== CPNE9, Copine-9, Homo sapiens ==

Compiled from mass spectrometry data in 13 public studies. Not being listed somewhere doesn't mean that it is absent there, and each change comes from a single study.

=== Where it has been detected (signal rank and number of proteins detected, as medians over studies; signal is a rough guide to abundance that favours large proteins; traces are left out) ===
  appendix — rank 480 of 2000 (1 study)
  temporal lobe — rank 820 of 3800 (1 study)
  medulla oblongata — rank 820 of 2900 (1 study)
  adrenal gland — rank 930 of 3600 (1 study)
  parietal cortex — rank 1100 of 3700 (1 study)
  seminal vesicle — rank 760 of 1800 (1 study)
  chorionic villi — rank 690 of 1500 (1 study)
  thyroid — rank 850 of 2200 (1 study)
  decidua — rank 840 of 1900 (1 study)
  occipital cortex — rank 1200 of 3800 (1 study)
  tonsil — rank 960 of 2200 (1 study)
  prostate — rank 1100 of 2500 (1 study)
  brain — rank 1600 of 4300 (2 studies, 1100 to 2000)
  endometrium — rank 1700 of 4000 (1 study)
  placenta — rank 1300 of 2500 (1 study)
  prefrontal cortex — rank 2800 of 8500 (1 study)
  medulloblastoma — rank 2600 of 7200 (1 study)
  anus — rank 1600 of 2600 (1 study)
  frontal cortex — rank 2400 of 3900 (4 studies, 1100 to 4000)
  substantia nigra — rank 3000 of 5200 (1 study)
  LPS141 cells — rank 4500 of 6600 (1 study)

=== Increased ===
  day 6 vs day 0 of neuronal differentiation — H9 human embryonic stem cells differentiating into induced neurons by NGN2 induction — 1.5-fold (n=2)
  day 8 vs day 0 of neuronal differentiation — H9 human embryonic stem cells differentiating into induced neurons by NGN2 induction — 2.9-fold (n=2)
  day 10 vs day 0 of neuronal differentiation — H9 human embryonic stem cells differentiating into induced neurons by NGN2 induction — 2.7-fold (n=2)
  day 12 vs day 0 of neuronal differentiation — H9 human embryonic stem cells differentiating into induced neurons by NGN2 induction — 2.5-fold (n=2)
  H1N1 (MOI 5, 48 h) vs mock infection — human iPSC-derived (KOLF2.1J) neurons differentiated for 21 days — 1.5-fold (n=3)

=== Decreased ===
  day 1 vs day 0 of neuronal differentiation — H9 human embryonic stem cells differentiating into induced neurons by NGN2 induction — 1.9-fold (n=2)
  day 2 vs day 0 of neuronal differentiation — H9 human embryonic stem cells differentiating into induced neurons by NGN2 induction — 2.6-fold (n=2)
  day 4 vs day 0 of neuronal differentiation — H9 human embryonic stem cells differentiating into induced neurons by NGN2 induction — 2.1-fold (n=2)